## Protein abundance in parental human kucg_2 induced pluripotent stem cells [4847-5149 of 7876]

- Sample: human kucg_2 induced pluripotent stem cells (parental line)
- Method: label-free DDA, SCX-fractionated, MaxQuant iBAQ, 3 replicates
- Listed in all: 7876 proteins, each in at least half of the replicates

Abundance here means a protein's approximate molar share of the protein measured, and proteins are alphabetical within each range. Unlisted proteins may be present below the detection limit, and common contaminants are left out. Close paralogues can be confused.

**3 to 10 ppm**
- ABHD14B
- ACSF3
- ACTR8
- AHNAK
- AKIRIN2
- AMMECR1
- ANKMY2
- AP1G2
- AP5B1
- APOOL
- ARHGAP19
- ARHGAP35
- ARL15
- ARSK
- ATG9A
- ATXN3
- AUH
- BAZ1A
- BLOC1S2
- BLOC1S4
- BNIP1
- BNIP2
- BOLA3
- BRD1
- BRI3BP
- C1orf21
- C1orf52
- C5orf24
- CAAP1
- CACNA2D1
- CARS2
- CASD1
- CASP8AP2
- CAST
- CASTOR2
- CCDC9
- CCNT1
- CDC42BPB
- CDC42EP1
- CENPK
- CENPM
- CEP44
- CEP85
- CFAP36
- CLDND1
- CLPB
- CLPTM1L
- CNOT8
- CNTNAP2
- COG5
- COPRS
- COQ3
- COQ6
- CPTP
- CREG1
- CRIP2
- CRYGD
- CTNNAL1
- CTU2
- CUX1
- CXXC1
- DAPK1
- DCLK1
- DECR2
- DEGS1
- DENND5A
- DFFB
- DGCR8
- DICER1
- DIP2B
- DMTF1
- DNAAF2
- DOCK7
- DROSHA
- DUSP12
- ECE1
- ECSIT
- EEF1AKMT4/EEF1AKMT4-ECE2
- EIF4ENIF1
- EPDR1
- EPHB4
- EPHX3
- EPN2
- ESRP2
- EXOG
- F8A1
- FAM111B
- FAM120B
- FAM20B
- FAM91A1
- FARP1
- FEZ2
- FHIP1A
- FLCN
- FN3KRP
- FRMD8
- FUCA2
- GALNT17
- GDPD1
- GLRX2
- GPATCH8
- GPC6
- GPR89A/GPR89B
- GPRC5B
- GTF2H3
- GTPBP3
- HAUS5
- HAUS6
- HDAC3
- HEATR6
- HMGCL
- HSF1
- HSP90AB4P
- IDH3G
- ILRUN
- IMPACT
- ING2
- INO80C
- INTS2
- IRF2BP1
- KATNB1
- KCTD3
- KIF3A
- KLRG2
- LGALS3
- LIMK2
- LLGL2
- LMO7
- LRAT
- LRRC8A
- LTO1
- LXN
- MAGED4
- MAP3K4
- MAP7D3
- MASTL
- MBTD1
- MED16
- MFSD5
- MGAT2
- MINDY3
- MIS18BP1
- MITD1
- MKRN2
- MLPH
- MNT
- MOCS1
- MORC3
- MRM1
- MRM2
- MTF2
- MTOR
- MTR
- MYLK
- MYSM1
- NAGLU
- NAV1
- NDFIP1
- NDUFV3
- NEK3
- NEU1
- NIBAN1
- NSRP1
- OBSL1
- OSBPL3
- OSGEPL1
- PANK1
- PARD3
- PASK
- PCDH1
- PIAS2
- PIAS4
- PITPNC1
- PLAAT3
- PLOD2
- PLPP3
- PLXNA1
- POFUT2
- POLR3H
- POLRMT
- PPCDC
- PPM1D
- PPP1R18
- PPP3CB
- PPP4R3B
- PRMT7
- PRR36
- PTOV1
- PUSL1
- PWWP2A
- RAB17
- RAB33B
- RAB39B
- RABGGTA
- RBM38/RBM24
- REPIN1
- RETREG2
- RETREG3
- RETSAT
- RGS10
- RHBDD3
- RHOT1
- RICTOR
- RINT1
- RMND5A
- RNF13
- RNF170
- RNPC3
- RTN2
- SAC3D1
- SCML2
- SDC1
- SELENOK
- SERF1A
- SETD1A
- SFXN5
- SHOC2
- SHPRH
- SIRT6
- SLC11A2
- SLC12A4
- SLC19A1
- SLC25A19
- SLC25A25
- SLC27A3
- SLC33A1
- SLC35E1
- SLC38A7
- SLC39A11
- SLC66A3
- SLC7A6OS
- SLU7
- SMC5
- SMG8
- SMYD3
- SNIP1
- SNTB2
- SNX7
- SOAT1
- SORBS1
- SOX3
- SPECC1L
- SPEN
- SPRY4
- SRCAP
- STAM2
- STARD3NL
- STMN3
- STX10
- SUFU
- SUOX
- SUPT3H
- SUPT7L
- SURF1
- TAF8
- TBC1D23
- TBC1D24
- TBC1D31
- TBK1
- TGS1
- TLE5
- TMEM141
- TMEM160
- TMEM201
- TMPPE
- TPBG
- TPP1
- TPRN
- TPST2
- TRAPPC11
- TRAPPC13
- TRAPPC8
- TRAPPC9
- TRIM32
- TRMT2B
- TTC9
- TTI2
- TUBGCP4
- UBAP1
- UBP1
- UBR1
- UNC5CL
- USP22
- USP32
- USP47
- UXT
- VAMP7
- VIL1
- WASF1
- WRN
- XPR1
- YEATS2
- ZBTB25
- ZBTB3
- ZBTB9
- ZFAND3
- ZNF280C
- ZNF354A/ZNF354B
- ZNF423
- ZNF551
- ZNF691
- ZNF771
- ZNRF2